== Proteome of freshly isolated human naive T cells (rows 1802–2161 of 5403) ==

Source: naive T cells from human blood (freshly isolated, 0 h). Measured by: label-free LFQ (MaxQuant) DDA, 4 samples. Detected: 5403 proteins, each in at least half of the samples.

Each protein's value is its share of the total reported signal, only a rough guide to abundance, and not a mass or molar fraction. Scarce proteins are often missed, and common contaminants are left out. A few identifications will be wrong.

ARFGEF1: 56 ppm; ATXN2L: 55 ppm; RGS14: 55 ppm; KGD4: 55 ppm; SAA4: 55 ppm; HSD17B12: 55 ppm; SPCS3: 55 ppm; XPOT: 55 ppm; RIC8A: 55 ppm; CYB5B: 55 ppm; STOML2: 54 ppm; IFIT5: 54 ppm; MICAL1: 54 ppm; HSD17B8: 54 ppm; GABPA: 54 ppm; EXOSC2: 54 ppm; CRNKL1: 54 ppm; RBBP5: 54 ppm; CD3D: 54 ppm; WDR12: 54 ppm.
CHAMP1: 54 ppm; RTF1: 54 ppm; ADPGK: 54 ppm; TNIK: 54 ppm; UTP20: 53 ppm; BMS1: 53 ppm; PCYT1A: 53 ppm; FAM169A: 53 ppm; LIMS1: 53 ppm; GBE1: 53 ppm; PBXIP1: 53 ppm; PDK3: 53 ppm; THOC6: 53 ppm; LYPLA1: 53 ppm; PIN4: 53 ppm; TIPRL: 53 ppm; LSM7: 53 ppm; DPF2: 53 ppm; DHX8: 53 ppm; CARS2: 53 ppm.
DHX30: 53 ppm; ABR: 53 ppm; MAP4K1: 53 ppm; SYNE3: 53 ppm; DENR: 52 ppm; GFM1: 52 ppm; FKBP2: 52 ppm; SAMM50: 52 ppm; CDC40: 52 ppm; RRAGC/RRAGD: 52 ppm; DDX41: 52 ppm; RNMT: 52 ppm; MAX: 52 ppm; SEC16A: 52 ppm; DDX54: 52 ppm; GOT2: 52 ppm; SGTB: 52 ppm; EIF2AK2: 52 ppm; ELAC2: 52 ppm; STXBP3: 52 ppm.
SNAPIN: 52 ppm; EBNA1BP2: 52 ppm; MSH2: 52 ppm; SCAF8: 51 ppm; ECPAS: 51 ppm; RBX1: 51 ppm; CMPK2: 51 ppm; THOC1: 51 ppm; GUK1: 51 ppm; BROX: 51 ppm; PPP2R5D: 51 ppm; WAPL: 51 ppm; FRG1: 51 ppm; FADD: 51 ppm; METTL16: 51 ppm; UBQLN4: 51 ppm; WDR18: 51 ppm; BAG6: 51 ppm; COMT: 51 ppm; UPF2: 51 ppm.
RIPK1: 51 ppm; CARD11: 50 ppm; Cofactor required for Sp1 transcriptional activation subunit 6 (A0A1W2PRB8): 50 ppm; NELFA: 50 ppm; THOP1: 50 ppm; THOC3: 50 ppm; PYM1: 50 ppm; GMDS: 50 ppm; SGTA: 50 ppm; RNF31: 50 ppm; PEPD: 50 ppm; ISG15: 50 ppm; NCK1: 50 ppm; SCFD1: 50 ppm; C11orf68: 50 ppm; TRIM22: 50 ppm; WDR91: 50 ppm; UBASH3A: 50 ppm; RNF40: 50 ppm; ZCCHC8: 50 ppm.
SFXN3: 50 ppm; MANF: 49 ppm; DDX47: 49 ppm; CSTF3: 49 ppm; SERPINC1: 49 ppm; CD7: 49 ppm; PSD4: 49 ppm; CLYBL: 49 ppm; UBE2M: 49 ppm; PES1: 49 ppm; TRIP12: 49 ppm; PGM2L1: 49 ppm; PARVG: 49 ppm; BCAT2: 48 ppm; GTPBP1: 48 ppm; ICAM3: 48 ppm; CXXC1: 48 ppm; UNC45A: 48 ppm; ATAD1: 48 ppm; ACAD8: 48 ppm.
HSDL2: 48 ppm; UBE2Z: 48 ppm; LZIC: 48 ppm; ACSS1: 48 ppm; DTYMK: 48 ppm; COASY: 48 ppm; ZNF638: 48 ppm; EPS15L1: 48 ppm; CPT1A: 48 ppm; BCCIP: 48 ppm; ATRX: 48 ppm; NRF1: 48 ppm; GYS1: 48 ppm; STAG1: 48 ppm; NUP54: 48 ppm; LRWD1: 48 ppm; KLC1: 48 ppm; KLHL36: 48 ppm; TSC22D4: 48 ppm; SAP130: 48 ppm.
TERF2: 48 ppm; FLYWCH2: 48 ppm; VAMP2: 48 ppm; VAC14: 48 ppm; PNPO: 48 ppm; SCAF4: 47 ppm; PRPF38B: 47 ppm; THNSL1: 47 ppm; IK: 47 ppm; NDUFB3: 47 ppm; CUL1: 47 ppm; EIF2B1: 47 ppm; JPT1: 47 ppm; ARF4: 47 ppm; KAT7: 47 ppm; UBE2O: 47 ppm; FECH: 47 ppm; TRMT10C: 47 ppm; AP3M1: 47 ppm; SEC61A1: 47 ppm.
VPS26B: 47 ppm; LAMTOR1: 47 ppm; RBBP9: 47 ppm; CLIP1: 47 ppm; DCAF1: 47 ppm; NIFK: 47 ppm; LYPLAL1: 47 ppm; GMIP: 47 ppm; DNTTIP2: 46 ppm; THEM4: 46 ppm; RAB3GAP1: 46 ppm; ATP5ME: 46 ppm; GNAS: 46 ppm; STXBP2: 46 ppm; ARF5: 46 ppm; GPD2: 46 ppm; ATG5: 46 ppm; FXR1: 46 ppm; PPIG: 46 ppm; NCOR1: 46 ppm.
ARID4B: 46 ppm; DERA: 46 ppm; AMPD3: 46 ppm; POLR2C: 46 ppm; EXOSC1: 46 ppm; MIOS: 46 ppm; PPP3R1: 46 ppm; CUL4A: 46 ppm; UBA5: 46 ppm; TFG: 46 ppm; NT5DC1: 46 ppm; PRKACA: 46 ppm; NUP88: 45 ppm; RAB35: 45 ppm; RPS6KA1: 45 ppm; CDS2: 45 ppm; FLI1: 45 ppm; MYG1: 45 ppm; ISOC2: 45 ppm; TP53RK: 45 ppm.
PPP4R3A: 45 ppm; MSH6: 45 ppm; CD99: 45 ppm; TP53BP1: 45 ppm; OGA: 45 ppm; PMPCA: 45 ppm; NUDCD2: 45 ppm; BOP1: 44 ppm; BOD1L1: 44 ppm; A0A0B4J2E5: 44 ppm; HTT: 44 ppm; FAHD1: 44 ppm; COPS8: 44 ppm; OCIAD2: 44 ppm; RPRD2: 44 ppm; ARAF: 44 ppm; ZC3H14: 44 ppm; CHMP1B: 44 ppm; ERBIN: 44 ppm; PFDN5: 44 ppm.
ARMT1: 44 ppm; SLK: 44 ppm; LETM1: 44 ppm; PDLIM5: 44 ppm; PRAG1: 44 ppm; NTPCR: 44 ppm; BCKDHB: 44 ppm; MAPKAPK2: 44 ppm; PIN1: 44 ppm; RAB8B: 44 ppm; C11orf54: 44 ppm; INTS3: 44 ppm; RAPGEF6: 44 ppm; METTL3: 44 ppm; TATDN1: 44 ppm; NSUN5: 44 ppm; WASHC5: 44 ppm; FAM114A2: 44 ppm; NUP35: 44 ppm; NDUFB8: 44 ppm.
SRPRA: 44 ppm; NUP85: 44 ppm; HBS1L: 44 ppm; NELFB: 44 ppm; XRCC1: 44 ppm; NDUFC2/NDUFC2-KCTD14: 43 ppm; NCOA5: 43 ppm; PROS1: 43 ppm; AASDHPPT: 43 ppm; CASP6: 43 ppm; GYG1: 43 ppm; ZC3H15: 43 ppm; MARK2: 43 ppm; ILK: 43 ppm; VPS16: 43 ppm; NDUFB11: 43 ppm; PFDN2: 43 ppm; IAH1: 43 ppm; EXOSC3: 43 ppm; PRPSAP1: 43 ppm.
SRPRB: 43 ppm; MDP1: 43 ppm; FOXP1: 43 ppm; RALA: 43 ppm; VWF: 43 ppm, detected in 3 of 4; PPIE: 43 ppm; CFAP20: 43 ppm; ABRAXAS2: 42 ppm; MTA1: 42 ppm; MPHOSPH10: 42 ppm; TRIR: 42 ppm; TEX10: 42 ppm; CMTR1: 42 ppm; TMEM109: 42 ppm; GCA: 42 ppm; EXOSC4: 42 ppm; MRPS30: 42 ppm; DBT: 42 ppm; NOL6: 42 ppm; ITPR1: 42 ppm.
CTR9: 42 ppm; CCDC158: 42 ppm; IRF2BP2: 42 ppm; DCTN4: 42 ppm; VAMP8: 42 ppm; CNOT9: 42 ppm; RUNX1: 42 ppm; DTX3L: 42 ppm; ELP1: 42 ppm; PDCL3: 41 ppm; QRICH1: 41 ppm; MED27: 41 ppm, detected in 3 of 4; RABGGTA: 41 ppm; TFIP11: 41 ppm; LAS1L: 41 ppm; GBF1: 41 ppm; HEXB: 41 ppm; VPS33A: 41 ppm; SNX12: 41 ppm; SSR4: 41 ppm.
PPP6R3: 41 ppm; CNPY3: 41 ppm; EP400: 41 ppm; PRPF38A: 41 ppm; NDUFAF2: 41 ppm; PMM2: 41 ppm; DCUN1D1: 41 ppm; IWS1: 41 ppm; RBM26: 41 ppm; TAF6: 41 ppm; CSTF2: 41 ppm; TYMP: 41 ppm; SMS: 41 ppm; CNP: 41 ppm; BID: 41 ppm; EXOSC5: 41 ppm; RFC5: 41 ppm; PRKAA1: 40 ppm; MIX23: 40 ppm; TCF7: 40 ppm.
WNK1: 40 ppm; UBE2V2: 40 ppm; SMNDC1: 40 ppm; HMGN3: 40 ppm; DHX38: 40 ppm; ANKRD13A: 40 ppm; GOLPH3: 40 ppm; OVCA2: 40 ppm; CCDC88B: 40 ppm; POGZ: 40 ppm; TGFBR2: 40 ppm; GPD1L: 40 ppm; IDH1: 40 ppm; VIRMA: 40 ppm; HSD17B4: 40 ppm; MAN2C1: 40 ppm; FYN: 40 ppm; TIMM44: 40 ppm; COX7C: 40 ppm; VPS35L: 40 ppm.
PSTPIP1: 40 ppm; RBM27: 40 ppm; MCMBP: 40 ppm; STT3A: 40 ppm; DHRS4: 40 ppm; SHOC2: 39 ppm; DYNLT3: 39 ppm; VWA8: 39 ppm; ANKLE2: 39 ppm; NAXD: 39 ppm; UTP14A: 39 ppm; NDUFA2: 39 ppm; ENGASE: 39 ppm; IRF3: 39 ppm; VCPIP1: 39 ppm; HNRNPLL: 39 ppm; ANXA4: 39 ppm; MFAP1: 39 ppm; ASCC3: 39 ppm; YTHDC1: 39 ppm.